**SSRP1 FACT complex subunit SSRP1 in Arabidopsis thaliana**

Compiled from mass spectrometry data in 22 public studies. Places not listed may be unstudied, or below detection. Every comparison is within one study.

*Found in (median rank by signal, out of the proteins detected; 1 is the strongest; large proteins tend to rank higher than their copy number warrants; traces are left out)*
- embryo: rank 550 of 1900 (1 study)
- cell suspension culture: rank 1500 of 4800 (1 study)
- mature pollen: rank 1400 of 3700 (1 study)
- seedling: rank 2100 of 5800 (5 studies, 1000 to 4300)
- seed: rank 3200 of 7800 (1 study)
- dry seed: rank 1900 of 2800 (1 study)
- root: rank 3200 of 6200 (4 studies, 1300 to 4300)
- leaf: rank 2700 of 4300 (1 study)
- whole plant: rank 6900 of 10000 (1 study)

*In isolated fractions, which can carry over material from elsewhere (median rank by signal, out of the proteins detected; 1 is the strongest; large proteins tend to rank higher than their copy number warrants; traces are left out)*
- inflorescence, nuclei-enriched extract: rank 660 of 3200 (1 study)

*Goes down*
- nitrogen starvation vs control with nitrogen, in Arabidopsis thaliana Col-0 plants: quantified only in control (n=4)
- nitrogen starvation vs control with nitrogen, in atg8 nine-gene mutant, in Arabidopsis thaliana plants: quantified only in atg8 control (n=4)

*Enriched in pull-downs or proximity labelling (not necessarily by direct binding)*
- GBPL3-TurboID-3HA pull-down vs wild-type control pull-down, in streptavidin pull-downs from biotin-treated 7-day-old Arabidopsis thaliana seedlings: quantified only in GBPL3 bait (n=2)
- ACINUS-TurboID vs TurboID-YFP control, in streptavidin pull-downs from 10-day-old Arabidopsis thaliana seedlings: 3.1-fold (n=3)
- PININ-TurboID vs TurboID-YFP control, in streptavidin pull-downs from 10-day-old Arabidopsis thaliana seedlings: 4.9-fold (n=3)
- SR45-TurboID vs TurboID-YFP control, in streptavidin pull-downs from 10-day-old Arabidopsis thaliana seedlings: 3.1-fold (n=3)
- histone H2B-TurboID pull-down vs nuclear TurboID-YFP control, in biotin-labelled streptavidin pull-downs from transgenic Arabidopsis thaliana seedlings expressing nuclear TurboID-YFP: 3-fold (n=3)
- RSB-TurboID pull-down vs YFP-TurboID control, in streptavidin pull-downs from biotin-treated Arabidopsis thaliana seedlings expressing TurboID fusions: 3.9-fold (n=3)